Title: A0A3B3IS95 L-lactate dehydrogenase, Homo sapiens

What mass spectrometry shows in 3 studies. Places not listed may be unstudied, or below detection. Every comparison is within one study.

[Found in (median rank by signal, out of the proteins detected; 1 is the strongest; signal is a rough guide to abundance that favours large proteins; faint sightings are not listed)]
  Caki-1 cells	no. 29 of 2200 (1 study)
  ACH-3P cells	no. 98 of 2600 (1 study)
  HepaRG cells	no. 1400 of 2200 (1 study)